Title: Proteins in sucrose-cushion ribosome pellets from mouse E14 embryonic stem cells (rows 1–366 of 732)

Lysates of mouse E14 embryonic stem cells were spun through a dense sucrose cushion, which pellets ribosomes together with the proteins bound to them. This is the conventional way of collecting ribosomes and their associated proteins, and it served here as the reference for a newer tag-free enrichment method. Proteins were quantified with isobaric TMT labels.

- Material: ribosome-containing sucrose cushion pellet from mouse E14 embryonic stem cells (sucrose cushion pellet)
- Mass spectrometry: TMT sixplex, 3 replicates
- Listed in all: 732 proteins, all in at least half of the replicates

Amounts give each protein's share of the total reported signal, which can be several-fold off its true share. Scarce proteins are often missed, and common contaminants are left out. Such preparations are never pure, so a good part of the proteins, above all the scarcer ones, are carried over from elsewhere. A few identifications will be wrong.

gene	protein	amount (%)	usual_location
Hspa8	Heat shock cognate 71 kDa protein	1.4	cytoplasm and melanosome
Ncl	Nucleolin	1.2	nucleus and nucleolus
Rpl3	Large ribosomal subunit protein uL3	1.2	nucleus and nucleolus
Rps3a	Small ribosomal subunit protein eS1	1.2	cytoplasm and nucleus
Rpl4	Large ribosomal subunit protein uL4	1.1	cytoplasm
Rpl5	Large ribosomal subunit protein uL18	1.1	cytoplasm and nucleus
Pabpc1	Polyadenylate-binding protein 1	1.1	cytoplasm and stress granule
Rps9	Small ribosomal subunit protein uS4	1	cytoplasm and nucleus
Rps3	Small ribosomal subunit protein uS3	1	cytoplasm and nucleus
Rps4x	Small ribosomal subunit protein eS4	0.99	cytoplasm and nucleus
Eif3a	Eukaryotic translation initiation factor 3 subunit A	0.99	cytoplasm and cytoskeleton
Slc25a5	ADP/ATP translocase 2	0.9	mitochondrion and membrane
Cct5	T-complex protein 1 subunit epsilon	0.86	cytoplasm and cytoskeleton
Rpl10	Large ribosomal subunit protein uL16	0.84	cytoplasm
Trim28	Transcription intermediary factor 1-beta	0.82	nucleus
Rpl7a	Large ribosomal subunit protein eL8	0.81	cytoplasm
Eprs1	Bifunctional glutamate/proline--tRNA ligase	0.81	cytoplasm and cytosol
Rps2	Small ribosomal subunit protein uS5	0.79	cytoplasm and nucleus
Rack1	Small ribosomal subunit protein RACK1	0.77	cell membrane and cytoplasm
Tubb5	Tubulin beta-5 chain	0.76	cytoplasm and cytoskeleton
Atp5f1a	ATP synthase F(1) complex subunit alpha, mitochondrial	0.76	mitochondrion and cell membrane
Cct6a	T-complex protein 1 subunit zeta	0.74	cytoplasm
Eef2	Elongation factor 2	0.74	cytoplasm and nucleus
Rps11	Small ribosomal subunit protein uS17	0.74	cytoplasm and nucleus
Rpl8	Large ribosomal subunit protein uL2	0.71	cytoplasm
Tuba1b	Tubulin alpha-1B chain	0.7	cytoplasm and cytoskeleton
Hnrnpu	Heterogeneous nuclear ribonucleoprotein U	0.7	nucleus and chromosome
Npm1	Nucleophosmin	0.7	nucleus and nucleolus
Cct8	T-complex protein 1 subunit theta	0.69	cytoplasm and cytoskeleton
Rpl35a	Large ribosomal subunit protein eL33	0.67	cytoplasm
Rpl18a	Large ribosomal subunit protein eL20	0.67	cytoplasm
Rps6	Small ribosomal subunit protein eS6	0.67	cytoplasm and nucleus
Rps8	Small ribosomal subunit protein eS8	0.65	cytoplasm and membrane
Eef1a1	Elongation factor 1-alpha 1	0.63	cytoplasm and nucleus
Rpl13	Large ribosomal subunit protein eL13	0.62	cytoplasm
Cct4	T-complex protein 1 subunit delta	0.62	cytoplasm and melanosome
Rpl10a	Large ribosomal subunit protein uL1	0.61	cytoplasm
Rplp0	Large ribosomal subunit protein uL10	0.6	nucleus and cytoplasm
Rps13	Small ribosomal subunit protein uS15	0.59	cytoplasm and nucleus
Rpl14	Large ribosomal subunit protein eL14	0.59	cytoplasm
Rps7	Small ribosomal subunit protein eS7	0.59	cytoplasm and cytoskeleton
Cct3	T-complex protein 1 subunit gamma	0.59	cytoplasm
Rpl19	Large ribosomal subunit protein eL19	0.58	cytoplasm
Rps12	Small ribosomal subunit protein eS12	0.58	nucleus and nucleolus
Atp5f1b	ATP synthase F(1) complex catalytic subunit beta, mitochondrial	0.57	mitochondrion
Rps19	Small ribosomal subunit protein eS19	0.57	cytoplasm and nucleus
Rpl13a	Large ribosomal subunit protein uL13	0.56	cytoplasm
Rps18	Small ribosomal subunit protein uS13	0.56	cytoplasm
Cct2	T-complex protein 1 subunit beta	0.56	cytoplasm
Rpl6	Large ribosomal subunit protein eL6	0.55	cytoplasm and cytosol
Rps16	Small ribosomal subunit protein uS9	0.55	cytoplasm and nucleus
Pa2g4	Proliferation-associated protein 2G4	0.53	cytoplasm and nucleus
Hsp90ab1	Heat shock protein HSP 90-beta	0.53	cytoplasm and melanosome
Rpl24	Large ribosomal subunit protein eL24	0.51	cytoplasm
Rpl7	Large ribosomal subunit protein uL30	0.51	cytoplasm
Rpl23a	Large ribosomal subunit protein uL23	0.5	cytoplasm and nucleus
Rpl36	Large ribosomal subunit protein eL36	0.5	cytoplasm and cytosol
Cct7	T-complex protein 1 subunit eta	0.49	cytoplasm
Rpl21	Large ribosomal subunit protein eL21	0.49	cytoplasm and cytosol
Eif3c	Eukaryotic translation initiation factor 3 subunit C	0.49	cytoplasm
Rpl32	Large ribosomal subunit protein eL32	0.49	cytoplasm
Tcp1	T-complex protein 1 subunit alpha	0.48	cytoplasm and cytosol
Phb2	Prohibitin-2	0.48	mitochondrion and cytoplasm
Dync1h1	Cytoplasmic dynein 1 heavy chain 1	0.48	cytoplasm and cytoskeleton
Rpl17	Large ribosomal subunit protein uL22	0.48	cytoplasm
Rpl12	Large ribosomal subunit protein uL11	0.47	cytoplasm
Cad	Multifunctional protein CAD	0.47	cytoplasm and nucleus
Lars1	Leucine--tRNA ligase, cytoplasmic	0.46	cytoplasm
Kars1	Lysine--tRNA ligase	0.45	cytoplasm and cytosol
Psmd1	26S proteasome non-ATPase regulatory subunit 1	0.45	
Rps15a	Small ribosomal subunit protein uS8	0.45	cytoplasm and nucleus
Hspa9	Stress-70 protein, mitochondrial	0.44	mitochondrion and nucleus
Psmc2	26S proteasome regulatory subunit 7	0.43	cytoplasm
Rpl29	Large ribosomal subunit protein eL29	0.43	cytoplasm
Rpl26	Large ribosomal subunit protein uL24	0.43	cytoplasm
Rpsa	Small ribosomal subunit protein uS2	0.43	cell membrane and cytoplasm
Eif3b	Eukaryotic translation initiation factor 3 subunit B	0.43	cytoplasm and stress granule
Ddx5	Probable ATP-dependent RNA helicase DDX5	0.43	nucleus and nucleolus
Rpl15	Large ribosomal subunit protein eL15	0.43	cytoplasm
Serbp1	SERPINE1 mRNA-binding protein 1	0.42	cytoplasm and nucleus
Rpl38	Large ribosomal subunit protein eL38	0.41	cytoplasm
Mybbp1a	Myb-binding protein 1A	0.41	nucleus and nucleolus
Rps17	Small ribosomal subunit protein eS17	0.41	cytoplasm and nucleus
Abce1	ATP-binding cassette sub-family E member 1	0.4	cytoplasm and mitochondrion
Rpl28	Large ribosomal subunit protein eL28	0.39	cytoplasm
Mars1	Methionine--tRNA ligase, cytoplasmic	0.39	cytoplasm and cytosol
Rpl27	Large ribosomal subunit protein eL27	0.38	cytoplasm and cytosol
Rars1	Arginine--tRNA ligase, cytoplasmic	0.38	cytoplasm and cytosol
Psmc3	26S proteasome regulatory subunit 6A	0.38	cytoplasm and nucleus
Rplp2	Large ribosomal subunit protein P2	0.38	
Iars1	Isoleucine--tRNA ligase, cytoplasmic	0.37	cytoplasm and cytosol
Rpl23	Large ribosomal subunit protein uL14	0.37	cytoplasm
Atp5pd	ATP synthase peripheral stalk subunit d, mitochondrial	0.36	mitochondrion
Rpl18	Large ribosomal subunit protein eL18	0.36	cytoplasm and cytosol
Psmd2	26S proteasome non-ATPase regulatory subunit 2	0.36	
Rpl34	Large ribosomal subunit protein eL34	0.35	cytoplasm and cytosol
Rps5	Small ribosomal subunit protein uS7	0.35	cytoplasm and nucleus
Igf2bp1	Insulin-like growth factor 2 mRNA-binding protein 1	0.34	nucleus and cytoplasm
Dars1	Aspartate--tRNA ligase, cytoplasmic	0.33	cytoplasm
Rps25	Small ribosomal subunit protein eS25	0.33	cytoplasm
Eif2s3x/Eif2s3y	Eukaryotic translation initiation factor 2 subunit 3, X-linked	0.33	cytoplasm and cytosol
Eef1g	Elongation factor 1-gamma	0.33	
Rpl31	Large ribosomal subunit protein eL31	0.33	cytoplasm
Psmc6	26S proteasome regulatory subunit 10B	0.32	cytoplasm and nucleus
Rps10	Small ribosomal subunit protein eS10	0.32	cytoplasm and nucleus
Rps20	Small ribosomal subunit protein uS10	0.32	cytoplasm
Rpl11	Large ribosomal subunit protein uL5	0.31	nucleus and nucleolus
Hnrnpm	Heterogeneous nuclear ribonucleoprotein M	0.31	nucleus
Rpl9	Large ribosomal subunit protein uL6	0.31	cytoplasm
Parp1	Poly [ADP-ribose] polymerase 1	0.31	chromosome and nucleus
Psmc4	26S proteasome regulatory subunit 6B	0.3	cytoplasm and nucleus
Hsp90aa1	Heat shock protein HSP 90-alpha	0.3	nucleus and cytoplasm
Rps23	Small ribosomal subunit protein uS12	0.3	cytoplasm and cytosol
Eif2s1	Eukaryotic translation initiation factor 2 subunit 1	0.29	cytoplasm and stress granule
Rpl36a	Large ribosomal subunit protein eL42	0.28	cytoplasm
Rps24	Small ribosomal subunit protein eS24	0.28	cytoplasm and nucleus
Psmd3	26S proteasome non-ATPase regulatory subunit 3	0.28	
Phb1	Prohibitin 1	0.28	mitochondrion and nucleus
Rps27a	Ubiquitin-ribosomal protein eS31 fusion protein	0.28	cytoplasm and nucleus
Eif3d	Eukaryotic translation initiation factor 3 subunit D	0.27	cytoplasm
Ddx21	Nucleolar RNA helicase 2	0.27	nucleus and nucleolus
Top2a	DNA topoisomerase 2-alpha	0.26	cytoplasm and nucleus
Hspa5	Endoplasmic reticulum chaperone BiP	0.26	endoplasmic reticulum and melanosome
Psmc5	26S proteasome regulatory subunit 8	0.26	cytoplasm and nucleus
Aimp1	Aminoacyl tRNA synthase complex-interacting multifunctional protein 1	0.26	nucleus and cytoplasm
Lire1	LINE-1 retrotransposable element ORF1 protein	0.26	nucleus and nucleolus
Psma3	Proteasome subunit alpha type-3	0.26	cytoplasm and nucleus
Eif3i	Eukaryotic translation initiation factor 3 subunit I	0.25	cytoplasm
Eif2s2	Eukaryotic translation initiation factor 2 subunit 2	0.25	cytoplasm and cytosol
Rpl27a	Large ribosomal subunit protein uL15	0.25	cytoplasm
Eif3e	Eukaryotic translation initiation factor 3 subunit E	0.25	cytoplasm and nucleus
Pdha1	Pyruvate dehydrogenase E1 component subunit alpha, somatic form, mitochondrial	0.24	mitochondrion
Actb/Actg1	Actin, cytoplasmic 1	0.23	cytoplasm and cytoskeleton
Psma1	Proteasome subunit alpha type-1	0.23	cytoplasm and nucleus
Rps29	Small ribosomal subunit protein uS14	0.23	cytoplasm and cytosol
Rps14	Small ribosomal subunit protein uS11	0.23	cytoplasm and nucleus
Qars1	Glutamine--tRNA ligase	0.23	cytoplasm and cytosol
Psmd11	26S proteasome non-ATPase regulatory subunit 11	0.23	
Caprin1	Caprin-1	0.23	cytoplasm and cytoplasmic ribonucleoprotein granule
Eif3l	Eukaryotic translation initiation factor 3 subunit L	0.23	cytoplasm
Psma4	Proteasome subunit alpha type-4	0.23	cytoplasm and nucleus
Psma6	Proteasome subunit alpha type-6	0.22	cytoplasm and nucleus
Eif3h	Eukaryotic translation initiation factor 3 subunit H	0.22	cytoplasm
Impdh2	Inosine-5'-monophosphate dehydrogenase 2	0.22	cytoplasm and nucleus
Hnrnpab	Heterogeneous nuclear ribonucleoprotein A/B	0.22	nucleus and cytoplasm
Psmd13	26S proteasome non-ATPase regulatory subunit 13	0.22	
Psmd12	26S proteasome non-ATPase regulatory subunit 12	0.21	
Ruvbl2	RuvB-like 2	0.21	nucleus and nucleoplasm
Eif4a1	Eukaryotic initiation factor 4A-I	0.21	cytoplasm and perinuclear region
Rpl30	Large ribosomal subunit protein eL30	0.21	cytoplasm
Ruvbl1	RuvB-like 1	0.21	nucleus and nucleoplasm
Hspd1	60 kDa heat shock protein, mitochondrial	0.21	mitochondrion
Syncrip	Heterogeneous nuclear ribonucleoprotein Q	0.21	nucleus and nucleoplasm
Vcp	Transitional endoplasmic reticulum ATPase	0.21	cytoplasm and cytosol
Rps28	Small ribosomal subunit protein eS28	0.2	cytoplasm and cytosol
Rpl37a	Large ribosomal subunit protein eL43	0.19	cytoplasm
Rps26	Small ribosomal subunit protein eS26	0.19	cytoplasm and cytosol
Hnrnpf	Heterogeneous nuclear ribonucleoprotein F	0.19	nucleus and nucleoplasm
Aldoa	Fructose-bisphosphate aldolase A	0.18	cytoplasm and myofibril
Hspb1	Heat shock protein beta-1	0.18	cytoplasm and nucleus
Stip1	Stress-induced-phosphoprotein 1	0.18	cytoplasm and nucleus
Atxn2l	Ataxin-2-like protein	0.18	membrane and cytoplasm
Eif3f	Eukaryotic translation initiation factor 3 subunit F	0.18	cytoplasm
G3bp1	Ras GTPase-activating protein-binding protein 1	0.18	cytoplasm and cytosol
Tsr1	Pre-rRNA-processing protein TSR1 homolog	0.18	nucleus and nucleolus
Rpl35	Large ribosomal subunit protein uL29	0.18	cytoplasm
Atp5f1c	ATP synthase F(1) complex subunit gamma, mitochondrial	0.17	mitochondrion
Ppia	Peptidyl-prolyl cis-trans isomerase A	0.17	cytoplasm and secreted
Snd1	Staphylococcal nuclease domain-containing protein 1	0.17	cytoplasm and nucleus
Rps21	Small ribosomal subunit protein eS21	0.17	cytoplasm and cytosol
Psmc1	26S proteasome regulatory subunit 4	0.17	cytoplasm and nucleus
Rpl37	Large ribosomal subunit protein eL37	0.16	cytoplasm
Psmd6	26S proteasome non-ATPase regulatory subunit 6	0.16	
Rpl22	Large ribosomal subunit protein eL22	0.16	cytoplasm
Eif5a/Eif5a2	Eukaryotic translation initiation factor 5A-1	0.16	cytoplasm and nucleus
Ilf3	Interleukin enhancer-binding factor 3	0.16	nucleus and nucleolus
Lin28a	Protein lin-28 homolog A	0.15	cytoplasm and rough endoplasmic reticulum
Vdac1	Non-selective voltage-gated ion channel VDAC1	0.15	mitochondrion and cell membrane
Psma7	Proteasome subunit alpha type-7	0.15	cytoplasm and nucleus
Nsun2	RNA cytosine C(5)-methyltransferase NSUN2	0.15	nucleus and nucleolus
Slc25a4	ADP/ATP translocase 1	0.15	mitochondrion and membrane
Psmb4	Proteasome subunit beta type-4	0.15	cytoplasm and nucleus
Eif4g1	Eukaryotic translation initiation factor 4 gamma 1	0.15	cytoplasm and nucleus
Hnrnpd	Heterogeneous nuclear ribonucleoprotein D0	0.15	nucleus and cytoplasm
Lyar	Cell growth-regulating nucleolar protein	0.14	nucleus and nucleolus
Eef1d	Elongation factor 1-delta	0.14	nucleus
Ssb	Lupus La protein homolog	0.14	nucleus
Psmb2	Proteasome subunit beta type-2	0.14	cytoplasm and nucleus
Psmb6	Proteasome subunit beta type-6	0.14	cytoplasm and nucleus
Psmb5	Proteasome subunit beta type-5	0.14	cytoplasm and nucleus
Fau	Ubiquitin-like FUBI-ribosomal protein eS30 fusion protein	0.13	nucleus and cytoplasm
Copa	Coatomer subunit alpha	0.13	cytoplasm and Golgi
Naca	Nascent polypeptide-associated complex subunit alpha	0.13	cytoplasm and nucleus
Vdac2	Non-selective voltage-gated ion channel VDAC2	0.13	mitochondrion and membrane
Rps15	Small ribosomal subunit protein uS19	0.13	cytoplasm
L1td1	LINE-1 type transposase domain-containing protein 1	0.13	
Ptbp1	Polypyrimidine tract-binding protein 1	0.13	nucleus
Nob1	RNA-binding protein NOB1	0.13	nucleus
Fkbp3	Peptidyl-prolyl cis-trans isomerase FKBP3	0.13	nucleus
Csnk2a1	Casein kinase II subunit alpha	0.13	nucleus
Ddb1	DNA damage-binding protein 1	0.13	cytoplasm and nucleus
Psmb1	Proteasome subunit beta type-1	0.12	cytoplasm and nucleus
Tubb4b/Tubb4a	Tubulin beta-4B chain	0.12	cytoplasm and cytoskeleton
Pdhb	Pyruvate dehydrogenase E1 component subunit beta, mitochondrial	0.12	mitochondrion
Kpnb1	Importin subunit beta-1	0.12	cytoplasm and nucleus
Znf622	Cytoplasmic 60S subunit biogenesis factor ZNF622	0.12	cytoplasm and nucleus
Psmd4	26S proteasome non-ATPase regulatory subunit 4	0.12	
H1-3/H1-4	Histone H1.3	0.12	nucleus and chromosome
Mrpl15	Large ribosomal subunit protein uL15m	0.12	mitochondrion
Dlat	Dihydrolipoyllysine-residue acetyltransferase component of pyruvate dehydrogenase complex, mitochondrial	0.12	mitochondrion
Mov10	Putative helicase MOV-10	0.11	cytoplasm and p-body
Psma5	Proteasome subunit alpha type-5	0.11	cytoplasm and nucleus
Gemin5	Gem-associated protein 5	0.11	nucleus and nucleoplasm
Slc25a3	Solute carrier family 25 member 3	0.11	mitochondrion
Sub1	Activated RNA polymerase II transcriptional coactivator p15	0.11	nucleus
Rif1	Telomere-associated protein RIF1	0.11	nucleus and chromosome
Rps27	Small ribosomal subunit protein eS27	0.11	cytoplasm and nucleus
Larp4	La-related protein 4	0.11	cytoplasm and stress granule
Eif1a/Eif1ax	Eukaryotic translation initiation factor 1A	0.11	cytoplasm
Hnrnpa3	Heterogeneous nuclear ribonucleoprotein A3	0.11	nucleus
Cltc	Clathrin heavy chain 1	0.11	cytoplasmic vesicle membrane and membrane
G3bp2	Ras GTPase-activating protein-binding protein 2	0.11	cytoplasm and stress granule
Psmd14	26S proteasome non-ATPase regulatory subunit 14	0.11	
Eif3m	Eukaryotic translation initiation factor 3 subunit M	0.11	cytoplasm
Banf1	Barrier-to-autointegration factor	0.1	nucleus and chromosome
Pkm	Pyruvate kinase PKM	0.1	cytoplasm and nucleus
Eif3g	Eukaryotic translation initiation factor 3 subunit G	0.1	cytoplasm and nucleus
Psmd7	26S proteasome non-ATPase regulatory subunit 7	0.1	
Dnaja1	DnaJ homolog subfamily A member 1	0.098	membrane and cytoplasm
Rangap1	Ran GTPase-activating protein 1	0.098	cytoplasm and nucleus
Aimp2	Aminoacyl tRNA synthase complex-interacting multifunctional protein 2	0.097	cytoplasm and cytosol
Psmb3	Proteasome subunit beta type-3	0.097	cytoplasm and nucleus
Copb2	Coatomer subunit beta'	0.096	cytoplasm and cytosol
Atp5po	ATP synthase peripheral stalk subunit OSCP, mitochondrial	0.096	mitochondrion
Eif6	Eukaryotic translation initiation factor 6	0.096	cytoplasm and nucleus
Upf1	Regulator of nonsense transcripts 1	0.094	cytoplasm and p-body
Eef1b	Elongation factor 1-beta	0.091	
Psma2	Proteasome subunit alpha type-2	0.091	cytoplasm and nucleus
Eif3k	Eukaryotic translation initiation factor 3 subunit K	0.09	nucleus and cytoplasm
Btf3	Transcription factor BTF3	0.09	cytoplasm and nucleus
Lsg1	Large subunit GTPase 1 homolog	0.089	cytoplasm and endoplasmic reticulum
Cse1l	Exportin-2	0.089	cytoplasm and nucleus
Gnl3	Guanine nucleotide-binding protein-like 3	0.088	nucleus and nucleolus
Atad3a	ATPase family AAA domain-containing protein 3A	0.088	mitochondrion
Hnrnpl	Heterogeneous nuclear ribonucleoprotein L	0.087	nucleus and nucleoplasm
Mthfd1	C-1-tetrahydrofolate synthase, cytoplasmic	0.087	cytoplasm
Xpo1	Exportin-1	0.086	cytoplasm and nucleus
Znf354c/Zscan21/Zfp62	Zinc finger protein 354C	0.086	nucleus and cytoplasm
Atp5pb	ATP synthase peripheral stalk subunit b, mitochondrial	0.086	mitochondrion
Smarcc1	SWI/SNF complex subunit SMARCC1	0.085	nucleus and cytoplasm
Mrps23	Small ribosomal subunit protein mS23	0.085	mitochondrion
Set	Protein SET	0.082	cytoplasm and cytosol
Ndufs1	NADH-ubiquinone oxidoreductase 75 kDa subunit, mitochondrial	0.082	mitochondrion
Rplp1	Large ribosomal subunit protein P1	0.081	
Elavl1	ELAV-like protein 1	0.081	cytoplasm and nucleus
Ilf2	Interleukin enhancer-binding factor 2	0.081	nucleus and nucleolus
Prps1	Ribose-phosphate pyrophosphokinase 1	0.08	
H4c1	Histone H4	0.078	nucleus and chromosome
Ankrd17	Ankyrin repeat domain-containing protein 17	0.077	cytoplasm and nucleus
Ywhag	14-3-3 protein gamma	0.077	cytoplasm and cytosol
Lmnb1	Lamin-B1	0.076	nucleus
Slc25a13	Electrogenic aspartate/glutamate antiporter SLC25A13, mitochondrial	0.075	mitochondrion
Mrpl11	Large ribosomal subunit protein uL11m	0.075	mitochondrion
Fxr1	RNA-binding protein FXR1	0.075	cytoplasm and cytoplasmic ribonucleoprotein granule
H3-3a/H3c2/H3c1/…	Histone H3.3	0.073	nucleus and chromosome
Rbmxl1/Rbmx	RNA binding motif protein, X-linked-like-1	0.073	nucleus
Nmt1	Glycylpeptide N-tetradecanoyltransferase 1	0.073	cytoplasm and cytosol
Eftud2	116 kDa U5 small nuclear ribonucleoprotein component	0.071	nucleus
Myo1b	Unconventional myosin-Ib	0.071	
Hist1h2bp/H2bc12/H2bc4/…	Histone H2B type 1-P	0.07	nucleus and chromosome
Usp14	Ubiquitin carboxyl-terminal hydrolase 14	0.069	cytoplasm and cell membrane
Mrps22	Small ribosomal subunit protein mS22	0.069	mitochondrion
Psmb7	Proteasome subunit beta type-7	0.068	cytoplasm and nucleus
Srsf6	Serine/arginine-rich splicing factor 6	0.068	nucleus
Ran	GTP-binding nuclear protein Ran	0.068	nucleus and cytoplasm
Abcf2	ATP-binding cassette sub-family F member 2	0.068	
Tcof1	Treacle protein	0.068	nucleus and nucleolus
Sf3b3	Splicing factor 3B subunit 3	0.067	nucleus
Ndufv1	NADH dehydrogenase [ubiquinone] flavoprotein 1, mitochondrial	0.067	mitochondrion
Ywhae	14-3-3 protein epsilon	0.066	nucleus and cytoplasm
Cnot1	CCR4-NOT transcription complex subunit 1	0.066	cytoplasm and p-body
Prpf19	Pre-mRNA-processing factor 19	0.066	nucleus and nucleoplasm
Mcm3	DNA replication licensing factor MCM3	0.065	nucleus and chromosome
Rbbp4/Rbbp7	Histone-binding protein RBBP4	0.065	nucleus and chromosome
Uqcrc2	Cytochrome b-c1 complex subunit 2, mitochondrial	0.065	mitochondrion
Copb1	Coatomer subunit beta	0.065	cytoplasm and Golgi
Mrps5	Small ribosomal subunit protein uS5m	0.065	mitochondrion
Prpsap1	Phosphoribosyl pyrophosphate synthase-associated protein 1	0.064	
Mrpl39	Large ribosomal subunit protein mL39	0.064	mitochondrion
Kpna2	Importin subunit alpha-1	0.063	cytoplasm and nucleus
Stoml2	Stomatin-like protein 2, mitochondrial	0.063	cell membrane and mitochondrion
Cdk1	Cyclin-dependent kinase 1	0.063	nucleus and cytoplasm
Nmd3	60S ribosomal export protein NMD3	0.063	cytoplasm and nucleus
Atp5f1d	ATP synthase F(1) complex subunit delta, mitochondrial	0.063	mitochondrion
Pura	Transcriptional activator protein Pur-alpha	0.062	nucleus
Dppa5a	Developmental pluripotency-associated protein 5A	0.062	cytoplasm
Mrps27	Small ribosomal subunit protein mS27	0.062	cytoplasm and mitochondrion
Mrpl3	Large ribosomal subunit protein uL3m	0.06	mitochondrion
Bysl	Bystin	0.06	cytoplasm and nucleus
Immt	MICOS complex subunit Mic60	0.059	mitochondrion
Ssrp1	FACT complex subunit SSRP1	0.057	nucleus and chromosome
Gcn1	Stalled ribosome sensor GCN1	0.057	cytoplasm
Uqcrc1	Cytochrome b-c1 complex subunit 1, mitochondrial	0.057	mitochondrion
Prpf8	Pre-mRNA-processing-splicing factor 8	0.056	nucleus
Dhx9	ATP-dependent RNA helicase A	0.056	nucleus and nucleoplasm
Riok2	Serine/threonine-protein kinase RIO2	0.056	cytoplasm
Csnk2b	Casein kinase II subunit beta	0.056	nucleus
Hnrnpk	Heterogeneous nuclear ribonucleoprotein K	0.056	cytoplasm and nucleus
Ywhaz	14-3-3 protein zeta/delta	0.055	cytoplasm and melanosome
Nap1l1	Nucleosome assembly protein 1-like 1	0.055	nucleus and cytoplasm
Mrps34	Small ribosomal subunit protein mS34	0.055	mitochondrion
Dynll2	Dynein light chain 2, cytoplasmic	0.054	cytoplasm and cytoskeleton
Srpk1	SRSF protein kinase 1	0.054	cytoplasm and nucleus
Txnl1	Thioredoxin-like protein 1	0.053	cytoplasm and nucleus
Smc2	Structural maintenance of chromosomes protein 2	0.053	nucleus and cytoplasm
Ddx17	Probable ATP-dependent RNA helicase DDX17	0.052	nucleus and nucleolus
Xpo5	Exportin-5	0.052	nucleus and cytoplasm
Mrpl45	Large ribosomal subunit protein mL45	0.052	mitochondrion
Ddx6	Probable ATP-dependent RNA helicase DDX6	0.052	cytoplasm and p-body
Vars1	Valine--tRNA ligase	0.051	
Ltv1	Protein LTV1 homolog	0.051	
Snrpd3	Small nuclear ribonucleoprotein Sm D3	0.051	cytoplasm and cytosol
Pno1	RNA-binding protein PNO1	0.051	nucleus and nucleolus
Usp9x	Ubiquitin carboxyl-terminal hydrolase 9X	0.05	cytoplasm and cytosol
Arcn1	Coatomer subunit delta	0.05	cytoplasm and Golgi
Eif3j1/Eif3j2	Eukaryotic translation initiation factor 3 subunit J-A	0.05	cytoplasm
Top1	DNA topoisomerase 1	0.05	nucleus and nucleolus
Hmgb1	High mobility group protein B1	0.049	nucleus and cytoplasm
Mrto4	mRNA turnover protein 4 homolog	0.049	nucleus and nucleolus
Mrpl37	Large ribosomal subunit protein mL37	0.049	mitochondrion
Snrpb/Snrpn	Small nuclear ribonucleoprotein-associated protein B	0.049	cytoplasm and cytosol
Hnrnpa2b1	Heterogeneous nuclear ribonucleoproteins A2/B1	0.048	nucleus and nucleoplasm
Ranbp2	E3 SUMO-protein ligase RanBP2	0.047	nucleus and nuclear pore complex
Lbr	Delta(14)-sterol reductase LBR	0.047	nucleus and cytoplasm
Pcbp1	Poly(rC)-binding protein 1	0.047	nucleus and cytoplasm
Prrc2c	Protein PRRC2C	0.047	cytoplasm and stress granule
Snrpd2	Small nuclear ribonucleoprotein Sm D2	0.047	cytoplasm and cytosol
Eral1	GTPase Era, mitochondrial	0.047	mitochondrion
Chd4	Chromodomain-helicase-DNA-binding protein 4	0.046	nucleus and cytoplasm
Drg1	Developmentally-regulated GTP-binding protein 1	0.046	nucleus and cytoplasm
Ogdh	2-oxoglutarate dehydrogenase complex component E1	0.046	mitochondrion and nucleus
Gapdh	Glyceraldehyde-3-phosphate dehydrogenase	0.045	cytoplasm and cytosol
Srsf3	Serine/arginine-rich splicing factor 3	0.045	nucleus and cytoplasm
Psmd8	26S proteasome non-ATPase regulatory subunit 8	0.044	
Cbx3/Cbx5	Chromobox protein homolog 3	0.044	nucleus
Dlst	Dihydrolipoyllysine-residue succinyltransferase component of 2-oxoglutarate dehydrogenase complex, mitochondrial	0.044	mitochondrion and nucleus
Ppp1cc/Ppp1cb	Serine/threonine-protein phosphatase PP1-gamma catalytic subunit	0.044	cytoplasm and nucleus
Samm50	Sorting and assembly machinery component 50 homolog	0.044	mitochondrion and cytoplasm
Wdr5	WD repeat-containing protein 5	0.044	nucleus
Prmt5	Protein arginine N-methyltransferase 5	0.043	cytoplasm and nucleus
Ddx18	ATP-dependent RNA helicase DDX18	0.043	nucleus and nucleolus
Mrps17	Small ribosomal subunit protein uS17m	0.043	mitochondrion
Hnrnpc	Heterogeneous nuclear ribonucleoproteins C1/C2	0.042	nucleus
Pabpn1	Polyadenylate-binding protein 2	0.042	cytoplasm and nucleus
Vdac3	Non-selective voltage-gated ion channel VDAC3	0.042	mitochondrion and membrane
Mrpl19	Large ribosomal subunit protein bL19m	0.041	mitochondrion
Rsl1d1	Ribosomal L1 domain-containing protein 1	0.041	nucleus and nucleolus
Hnrnpa0	Heterogeneous nuclear ribonucleoprotein A0	0.041	nucleus
Hells	Lymphocyte-specific helicase	0.041	nucleus
Ubtf	Nucleolar transcription factor 1	0.041	nucleus and nucleolus
Mrpl49	Large ribosomal subunit protein mL49	0.041	mitochondrion
Pcna	Proliferating cell nuclear antigen	0.041	nucleus
Cnot3	CCR4-NOT transcription complex subunit 3	0.041	nucleus and cytoplasm
Copg1	Coatomer subunit gamma-1	0.041	cytoplasm and cytosol
Ipo5	Importin-5	0.04	cytoplasm and nucleus
Etf1	Eukaryotic peptide chain release factor subunit 1	0.04	cytoplasm

Core ribosomal proteins of both subunits fill the top of the list, alongside translation factors such as Eef2, Eif3a and Pabpc1, the nucleolar protein nucleolin and the chaperone Hspa8. Several CCT chaperonin subunits, tubulins and mitochondrial proteins (ADP/ATP translocase 2 and ATP synthase subunits) also rank high. This shows that a sucrose cushion pellet also collects other large complexes and membranes that sediment with ribosomes.